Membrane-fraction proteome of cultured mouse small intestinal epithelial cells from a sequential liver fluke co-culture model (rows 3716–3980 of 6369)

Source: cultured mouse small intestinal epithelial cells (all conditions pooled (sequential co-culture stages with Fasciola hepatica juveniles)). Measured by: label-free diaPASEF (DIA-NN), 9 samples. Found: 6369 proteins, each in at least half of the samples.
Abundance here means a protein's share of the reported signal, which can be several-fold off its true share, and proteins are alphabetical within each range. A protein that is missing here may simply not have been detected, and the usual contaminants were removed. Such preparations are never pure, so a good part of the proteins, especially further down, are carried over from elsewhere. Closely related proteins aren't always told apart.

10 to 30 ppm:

| gene | name | usual location |
| --- | --- | --- |
| Abcb1b/Abcb1a | ATP-dependent translocase ABCB1 | cell membrane and apical cell membrane |
| Abhd17a | Alpha/beta hydrolase domain-containing protein 17A | cell membrane and endosome membrane |
| Ablim1 | Actin-binding LIM protein 1 | cytoplasm and cytoskeleton |
| Adck5 | Uncharacterized aarF domain-containing protein kinase 5 | membrane |
| Adh5 | Alcohol dehydrogenase class-3 | cytoplasm |
| Afg1l | AFG1-like ATPase | mitochondrion |
| Agpat2 | 1-acyl-sn-glycerol-3-phosphate acyltransferase beta | endoplasmic reticulum |
| Aida | Axin interactor, dorsalization-associated protein |  |
| Aldh16a1 | Aldehyde dehydrogenase family 16 member A1 |  |
| Alg12 | Dol-P-Man:Man(7)GlcNAc(2)-PP-Dol alpha-1,6-mannosyltransferase | endoplasmic reticulum |
| Alg9 | Alpha-1,2-mannosyltransferase ALG9 | endoplasmic reticulum |
| Apobec3 | DNA dC->dU-editing enzyme APOBEC-3 | cytoplasm |
| Arf2 | ADP-ribosylation factor 2 | Golgi |
| Arg1 | Arginase-1 | cytoplasm and cytoplasmic granule |
| Arhgap29 | Rho GTPase-activating protein 29 |  |
| Arhgef28 | Rho guanine nucleotide exchange factor 28 | cytoplasm and cell membrane |
| Arid1a | AT-rich interactive domain-containing protein 1A | nucleus |
| Asap1 | Arf-GAP with SH3 domain, ANK repeat and PH domain-containing protein 1 | cytoplasm and membrane |
| Ascc1 | Activating signal cointegrator 1 complex subunit 1 | nucleus |
| Atp1b1 | Sodium/potassium-transporting ATPase subunit beta-1 | cell membrane and apical cell membrane |
| Atp9a | Probable phospholipid-transporting ATPase IIA | early endosome membrane and recycling endosome membrane |
| B3gnt3 | N-acetyllactosaminide beta-1,3-N-acetylglucosaminyltransferase 3 | Golgi |
| Babam1 | BRISC and BRCA1-A complex member 1 | cytoplasm and nucleus |
| Babam2 | BRISC and BRCA1-A complex member 2 | cytoplasm and nucleus |
| Bag5 | BAG family molecular chaperone regulator 5 |  |
| Bet1 | BET1 homolog | endoplasmic reticulum and Golgi |
| Bnip3l | BCL2/adenovirus E1B 19 kDa protein-interacting protein 3-like | nucleus and endoplasmic reticulum |
| Borcs8 | BLOC-1-related complex subunit 8 | lysosome |
| Bud23 | 18S rRNA (guanine-N(7))-methyltransferase | nucleus and nucleoplasm |
| C1qc | Complement C1q subcomponent subunit C | secreted and cell surface |
| Cachd1 | VWFA and cache domain-containing protein 1 | membrane |
| Capn1 | Calpain-1 catalytic subunit | cytoplasm and cell membrane |
| Carnmt1 | Carnosine N-methyltransferase | cytoplasm and cytosol |
| Cask | Peripheral plasma membrane protein CASK | nucleus and cytoplasm |
| Cbr1 | Carbonyl reductase [NADPH] 1 | cytoplasm |
| Ccdc124 | Coiled-coil domain-containing protein 124 | cytoplasm and cytoskeleton |
| Ccdc93 | Coiled-coil domain-containing protein 93 | early endosome |
| Cd55 | Complement decay-accelerating factor, GPI-anchored | cell membrane |
| Cdkal1 | Threonylcarbamoyladenosine tRNA methylthiotransferase | endoplasmic reticulum |
| Cdkn1a | Cyclin-dependent kinase inhibitor 1 | cytoplasm and nucleus |
| Cds1/Cds2 | Phosphatidate cytidylyltransferase 1 | endoplasmic reticulum |
| Cers6 | Ceramide synthase 6 | endoplasmic reticulum |
| Chmp1b2 | Charged multivesicular body protein 1B2 | cytoplasm and cytosol |
| Chst1 | Carbohydrate sulfotransferase 1 | Golgi |
| Chsy1 | Chondroitin sulfate synthase 1 | Golgi and secreted |
| Cip2a | Protein CIP2A | cytoplasm and chromosome |
| Clasp2 | CLIP-associating protein 2 | cytoplasm and cytoskeleton |
| Clca3a1 | Calcium-activated chloride channel regulator 3A-1 | cell membrane |
| Cnnm3 | Metal transporter CNNM3 | cell membrane |
| Cnot10 | CCR4-NOT transcription complex subunit 10 | cytoplasm and nucleus |
| Cog1 | Conserved oligomeric Golgi complex subunit 1 | Golgi |
| Cog6 | Conserved oligomeric Golgi complex subunit 6 | Golgi |
| Commd4 | COMM domain-containing protein 4 | cytoplasm and nucleus |
| Commd7 | COMM domain-containing protein 7 | cytoplasmic vesicle |
| Cops8 | COP9 signalosome complex subunit 8 | cytoplasm and nucleus |
| Coq10b | Coenzyme Q-binding protein COQ10 homolog B, mitochondrial | mitochondrion |
| Coro7 | Coronin-7 | Golgi and cytoplasmic vesicle |
| Crim1 | Cysteine-rich motor neuron 1 protein | membrane |
| Crkl | Crk-like protein |  |
| Cxcl12 | Stromal cell-derived factor 1 | secreted |
| Cyp2j6 | Cytochrome P450 2J6 | endoplasmic reticulum and microsome membrane |
| Dag1 | Dystroglycan 1 | secreted and extracellular space |
| Dbr1 | Lariat debranching enzyme | nucleus |
| Dcaf13 | DDB1- and CUL4-associated factor 13 | nucleus and nucleolus |
| Dcaf5 | DDB1- and CUL4-associated factor 5 |  |
| Ddx10 | Probable ATP-dependent RNA helicase DDX10 | cytoplasm and nucleus |
| Denr | Density-regulated protein | cytoplasm |
| Dhdds | Dehydrodolichyl diphosphate synthase complex subunit Dhdds | endoplasmic reticulum |
| Dhx38 | Pre-mRNA-splicing factor ATP-dependent RNA helicase PRP16 |  |
| Diaph1 | Protein diaphanous homolog 1 | cell membrane and cell projection |
| Dido1 | Death-inducer obliterator 1 | cytoplasm and nucleus |
| Dipk1a | Divergent protein kinase domain 1A | endoplasmic reticulum |
| Dnajc16 | DnaJ homolog subfamily C member 16 | endoplasmic reticulum |
| Dolpp1 | Dolichyldiphosphatase 1 | endoplasmic reticulum |
| Dpp3 | Dipeptidyl peptidase 3 | cytoplasm and cytosol |
| Eda2r | Tumor necrosis factor receptor superfamily member 27 | membrane |
| Eif1/Eif1b | Eukaryotic translation initiation factor 1 | cytoplasm |
| Eif2b2 | Translation initiation factor eIF2B subunit beta | cytoplasm and cytosol |
| Emcn | Endomucin | membrane |
| Epb41 | Protein 4.1 | nucleus and cytoplasm |
| Exoc3 | Exocyst complex component 3 | cytoplasm and perinuclear region |
| Exosc7 | Exosome complex exonuclease RRP42 | nucleus and nucleolus |
| F2rl3 | Proteinase-activated receptor 4 | cell membrane |
| Fam234b | Protein FAM234B | membrane and Golgi |
| Fam50a | Protein FAM50A | nucleus |
| Fastkd5 | FAST kinase domain-containing protein 5, mitochondrial | mitochondrion |
| Fbxw11 | F-box/WD repeat-containing protein 11 | cytoplasm and nucleus |
| Fcgrt | IgG receptor FcRn large subunit p51 | cell membrane and endosome membrane |
| Fhl2 | Four and a half LIM domains protein 2 | cytoplasm and nucleus |
| Fhl3 | Four and a half LIM domains protein 3 | nucleus and cytoplasm |
| Fkbp15 | FK506-binding protein 15 | cytoplasm and cell projection |
| Flrt2 | Leucine-rich repeat transmembrane protein FLRT2 | cell membrane and endoplasmic reticulum |
| Frg1 | Protein FRG1 | nucleus and cajal body |
| Garre1 | Granule associated Rac and RHOG effector 1 |  |
| Gask1b | Golgi-associated kinase 1B | Golgi |
| Gatb | Glutamyl-tRNA(Gln) amidotransferase subunit B, mitochondrial | mitochondrion |
| Gba2 | Non-lysosomal glucosylceramidase | endoplasmic reticulum and Golgi |
| Gch1 | GTP cyclohydrolase 1 | cytoplasm and nucleus |
| Gclm | Glutamate--cysteine ligase regulatory subunit |  |
| Gfpt1 | Glutamine--fructose-6-phosphate aminotransferase [isomerizing] 1 |  |
| Glt8d1 | Glycosyltransferase 8 domain-containing protein 1 | membrane |
| Gpt2 | Alanine aminotransferase 2 |  |
| Grcc10 | Protein C10 | cytoplasm |
| Gstm2 | Glutathione S-transferase Mu 2 | cytoplasm |
| Gtf2f1 | General transcription factor IIF subunit 1 | nucleus |
| Gtf2f2 | General transcription factor IIF subunit 2 | nucleus |
| Hbs1l | HBS1-like protein | cytoplasm |
| Hoga1 | 4-hydroxy-2-oxoglutarate aldolase, mitochondrial | mitochondrion |
| Hspa2 | Heat shock-related 70 kDa protein 2 | cytoplasm and cytoskeleton |
| Icmt | Protein-S-isoprenylcysteine O-methyltransferase | endoplasmic reticulum |
| Ifrd1 | Interferon-related developmental regulator 1 |  |
| Igfbp3 | Insulin-like growth factor-binding protein 3 | secreted |
| Il10rb | Interleukin-10 receptor subunit beta | membrane |
| Impa1 | Inositol monophosphatase 1 | cytoplasm |
| Impdh1 | Inosine-5'-monophosphate dehydrogenase 1 | cytoplasm and nucleus |
| Inpp5f | Phosphatidylinositide phosphatase SAC2 | membrane and clathrin-coated pit |
| Ints10 | Integrator complex subunit 10 | nucleus |
| Ints6 | Integrator complex subunit 6 | nucleus and chromosome |
| Itfg1 | T-cell immunomodulatory protein | secreted and membrane |
| Kctd5 | BTB/POZ domain-containing protein KCTD5 | cytoplasm and cytosol |
| Kri1 | Protein KRI1 homolog |  |
| Leo1 | RNA polymerase-associated protein LEO1 | nucleus |
| Lrrc57 | Leucine-rich repeat-containing protein 57 | membrane |
| Luzp1 | Leucine zipper protein 1 | cytoplasm and cytoskeleton |
| Lyrm9 | LYR motif-containing protein 9 |  |
| Macrod1 | ADP-ribose glycohydrolase MACROD1 | nucleus |
| Magi1 | Membrane-associated guanylate kinase, WW and PDZ domain-containing protein 1 | cytoplasm and cell membrane |
| Man2b1 | Lysosomal alpha-mannosidase | lysosome |
| Manea | Glycoprotein endo-alpha-1,2-mannosidase | Golgi |
| Mapk4 | Mitogen-activated protein kinase 4 | cytoplasm and nucleus |
| Marveld1 | MARVEL domain-containing protein 1 | cell membrane and nucleus |
| Mat2a | S-adenosylmethionine synthase isoform type-2 |  |
| Mboat2 | Membrane-bound glycerophospholipid O-acyltransferase 2 | endoplasmic reticulum |
| Med14 | Mediator of RNA polymerase II transcription subunit 14 | nucleus |
| Med17 | Mediator of RNA polymerase II transcription subunit 17 | nucleus |
| Mki67 | Proliferation marker protein Ki-67 | chromosome and nucleus |
| Mmaa | Methylmalonic aciduria type A homolog, mitochondrial | mitochondrion and cytoplasm |
| Mon2 | Protein MON2 homolog | early endosome membrane |
| Mphosph8 | M-phase phosphoprotein 8 | nucleus and chromosome |
| Mpzl1 | Myelin protein zero-like protein 1 | membrane |
| Mroh1 | Maestro heat-like repeat-containing protein family member 1 | lysosome |
| Msi2 | RNA-binding protein Musashi homolog 2 | cytoplasm |
| Msra | Mitochondrial peptide methionine sulfoxide reductase | mitochondrion and cytoplasm |
| Msrb3 | Methionine-R-sulfoxide reductase B3, mitochondrial | endoplasmic reticulum |
| Mtg1 | Mitochondrial ribosome-associated GTPase 1 | mitochondrion |
| Mvb12a | Multivesicular body subunit 12A | cytoplasm and cytoskeleton |
| Myo5a | Unconventional myosin-Va |  |
| Myo6 | Unconventional myosin-VI | Golgi and nucleus |
| Myo9b | Unconventional myosin-IXb | cytoplasm and cell cortex |
| Nck1 | SH2/SH3 adapter protein Nck1 | cytoplasm and endoplasmic reticulum |
| Ncor2 | Nuclear receptor corepressor 2 | nucleus |
| Ndrg3 | Protein NDRG3 |  |
| Ndufs5 | NADH dehydrogenase [ubiquinone] iron-sulfur protein 5 | mitochondrion |
| Ndufv3 | NADH:ubiquinone oxidoreductase core subunit V3 |  |
| Nelfa | Negative elongation factor A | nucleus |
| Nptxr | Neuronal pentraxin receptor | membrane |
| Nrdc | Nardilysin | mitochondrion and cell projection |
| Nudcd2 | NudC domain-containing protein 2 | chromosome and centromere |
| Nudt16l1 | Tudor-interacting repair regulator protein | nucleus |
| Ostf1 | Osteoclast-stimulating factor 1 | cytoplasm |
| Oxsr1 | Serine/threonine-protein kinase OSR1 | cytoplasm |
| Pacs1 | Phosphofurin acidic cluster sorting protein 1 | Golgi |
| Pafah2 | Platelet-activating factor acetylhydrolase 2, cytoplasmic | cytoplasm and membrane |
| Pals1 | Protein PALS1 | Golgi and cell membrane |
| Pam | Peptidyl-glycine alpha-amidating monooxygenase | cytoplasmic vesicle and secretory vesicle membrane |
| Papss1 | Bifunctional 3'-phosphoadenosine 5'-phosphosulfate synthase 1 |  |
| Pgm1 | Phosphoglucomutase-1 | cytoplasm |
| Phc2 | Polyhomeotic-like protein 2 | nucleus |
| Pigm | GPI alpha-1,4-mannosyltransferase I, catalytic subunit | endoplasmic reticulum |
| Pih1d1 | PIH1 domain-containing protein 1 | nucleus |
| Pla2g6 | 85/88 kDa calcium-independent phospholipase A2 | cytoplasm and cell membrane |
| Plekhg1 | Pleckstrin homology domain containing, family G (with RhoGef domain) member 1 |  |
| Polr1e | DNA-directed RNA polymerase I subunit RPA49 | nucleus and nucleolus |
| Polr2d | DNA-directed RNA polymerase II subunit RPB4 | nucleus |
| Polr2f | DNA-directed RNA polymerases I, II, and III subunit RPABC2 | nucleus and nucleolus |
| Polr3f | DNA-directed RNA polymerase III subunit RPC6 | nucleus |
| Pomgnt1 | Protein O-linked-mannose beta-1,2-N-acetylglucosaminyltransferase 1 | Golgi |
| Pomgnt2 | Protein O-linked-mannose beta-1,4-N-acetylglucosaminyltransferase 2 | endoplasmic reticulum |
| Ppfia1 | Ppfia1 protein |  |
| Ppme1 | Protein phosphatase methylesterase 1 |  |
| Ppp1r12b | Protein phosphatase 1 regulatory subunit 12B | cytoplasm and cytoskeleton |
| Ppp1r13b | Apoptosis-stimulating of p53 protein 1 | cytoplasm and nucleus |
| Ppp1r7 | Protein phosphatase 1 regulatory subunit 7 | nucleus |
| Ppp2r5a | Serine/threonine-protein phosphatase 2A 56 kDa regulatory subunit alpha isoform | cytoplasm and nucleus |
| Ppp3r1 | Calcineurin subunit B type 1 | cytoplasm and cytosol |
| Ppp6c | Serine/threonine-protein phosphatase 6 catalytic subunit | mitochondrion and cytoplasm |
| Prep | Prolyl endopeptidase | cytoplasm |
| Prepl | Prolyl endopeptidase-like | cytoplasm and cytosol |
| Prrc2a | Protein PRRC2A | cytoplasm and nucleus |
| Ptp4a1 | Protein tyrosine phosphatase type IVA 1 | cell membrane and early endosome |
| Ptpn4 | Tyrosine-protein phosphatase non-receptor type 4 | cell membrane and cytoplasm |
| Ptpre | Receptor-type tyrosine-protein phosphatase epsilon | cell membrane and cytoplasm |
| Pum1 | Pumilio homolog 1 | cytoplasm and p-body |
| Pyroxd2 | Pyridine nucleotide-disulfide oxidoreductase domain-containing protein 2 | mitochondrion |
| Rab13 | Ras-related protein Rab-13 | cell membrane and cytoplasmic vesicle membrane |
| Rab29 | Ras-related protein Rab-7L1 | cell membrane and cytoplasm |
| Rbfa | Putative ribosome-binding factor A, mitochondrial | mitochondrion |
| Rbm27 | RNA-binding protein 27 | cytoplasm and nucleus |
| Rbm42 | RNA-binding protein 42 | nucleus and cytoplasm |
| Rce1 | CAAX prenyl protease 2 | endoplasmic reticulum |
| Rgp1 | RAB6A-GEF complex partner protein 2 | cytoplasm and cytosol |
| Ripk1 | Receptor-interacting serine/threonine-protein kinase 1 | cytoplasm and cell membrane |
| Rnmt | mRNA cap guanine-N(7) methyltransferase | nucleus |
| Rpp38 | Ribonuclease P protein subunit p38 | nucleus and nucleolus |
| Rptor | Regulatory-associated protein of mTOR | cytoplasm and lysosome |
| Sbds | Ribosome maturation protein SBDS | cytoplasm and nucleus |
| Sec24d | SEC24 homolog D, COPII coat complex component |  |
| Sec61a2 | Protein transport protein Sec61 subunit alpha isoform 2 | endoplasmic reticulum |
| Sephs1 | Selenide, water dikinase 1 | cell membrane and nucleus |
| Serinc3 | Serine incorporator 3 | cell membrane and Golgi |
| Setd1a | Histone-lysine N-methyltransferase SETD1A | nucleus and chromosome |
| Sft2d3 | Vesicle transport protein SFT2C | membrane |
| Sh3pxd2a | SH3 and PX domain-containing protein 2A | cytoplasm and cell projection |
| Skic2 | Superkiller complex protein 2 | nucleus and cytoplasm |
| Slc25a16 | Solute carrier family 25 member 16 | mitochondrion |
| Slc25a25 | Mitochondrial adenyl nucleotide antiporter SLC25A25 | mitochondrion |
| Slc25a40 | Mitochondrial glutathione transporter SLC25A40 | mitochondrion |
| Slc35e1 | Solute carrier family 35 member E1 | membrane |
| Slc43a3 | Equilibrative nucleobase transporter 1 | basolateral cell membrane |
| Slc49a4 | Solute carrier family 49 member 4 | lysosome |
| Slc9a1 | Sodium/hydrogen exchanger 1 | cell membrane and basolateral cell membrane |
| Smarcc1 | SWI/SNF complex subunit SMARCC1 | nucleus and cytoplasm |
| Smim26 | Gene model 561, (NCBI) |  |
| Snx17 | Sorting nexin-17 | cytoplasm and early endosome |
| Snx4 | Sorting nexin-4 | early endosome and early endosome membrane |
| Specc1l | Cytospin-A | cytoplasm and cytoskeleton |
| Sptbn2 | Spectrin beta chain |  |
| Stag2 | Cohesin subunit SA-2 | nucleus and chromosome |
| Stard3 | StAR-related lipid transfer protein 3 | late endosome membrane |
| Stxbp6 | Syntaxin-binding protein 6 | cytoplasm and membrane |
| Sumf1 | Formylglycine-generating enzyme | endoplasmic reticulum |
| Supt4h1a/Supt4h1b | Transcription elongation factor SPT4-A | nucleus |
| Syap1 | Synapse-associated protein 1 | cytoplasm and perinuclear region |
| Tamm41 | Phosphatidate cytidylyltransferase, mitochondrial | mitochondrion |
| Tbl1xr1 | F-box-like/WD repeat-containing protein TBL1XR1 | nucleus |
| Tefm | Transcription elongation factor, mitochondrial | mitochondrion |
| Tm7sf3 | Transmembrane 7 superfamily member 3 | cell membrane |
| Tmem126b | Complex I assembly factor TMEM126B, mitochondrial | mitochondrion |
| Tmem164 | Transmembrane protein 164 | membrane |
| Tmem68 | DGAT1/2-independent enzyme synthesizing storage lipids | endoplasmic reticulum |
| Tnfrsf26 | Tumor necrosis factor receptor superfamily member 26 | membrane |
| Tomm40l | Mitochondrial import receptor subunit TOM40B | mitochondrion |
| Top2b | DNA topoisomerase 2-beta | nucleus and nucleolus |
| Tpst1 | Protein-tyrosine sulfotransferase 1 | Golgi |
| Trim32 | E3 ubiquitin-protein ligase TRIM32 | cytoplasm |
| Tsnax | Translin-associated protein X | cytoplasm and perinuclear region |
| Ttc13 | Tetratricopeptide repeat domain 13 |  |
| Ttc39b | Tetratricopeptide repeat protein 39B |  |
| Tubgcp2 | Gamma-tubulin complex component 2 | cytoplasm and cytoskeleton |
| Tubgcp3 | Gamma-tubulin complex component 3 | cytoplasm and cytoskeleton |
| Tusc3 | Dolichyl-diphosphooligosaccharide--protein glycosyltransferase subunit TUSC3 | endoplasmic reticulum |
| Txndc17 | Thioredoxin domain-containing protein 17 | cytoplasm |
| Uap1 | UDP-N-acetylhexosamine pyrophosphorylase | cytoplasm and cytosol |
| Ubtd1 | Ubiquitin domain-containing protein 1 |  |
| Unc93b1 | Protein unc-93 homolog B1 | endoplasmic reticulum and endosome |
| Usp19 | Ubiquitin carboxyl-terminal hydrolase 19 | endoplasmic reticulum |
| Vcpip1 | Deubiquitinating protein VCPIP1 | nucleus and cytoplasm |
| Vps39 | Vam6/Vps39-like protein | cytoplasm and lysosome |
| Vwa5a | von Willebrand factor A domain-containing protein 5A |  |
| Washc4 | WASH complex subunit 4 | early endosome |
| Washc5 | WASH complex subunit 5 | cytoplasm and cytosol |
| Wasl | Actin nucleation-promoting factor WASL | cytoplasm and cytoskeleton |
| Wdr70 | WD repeat-containing protein 70 |  |
| Xrcc5 | X-ray repair cross-complementing protein 5 | nucleus and nucleolus |
| Zc3hav1 | Zinc finger CCCH-type antiviral protein 1 | cytoplasm and nucleus |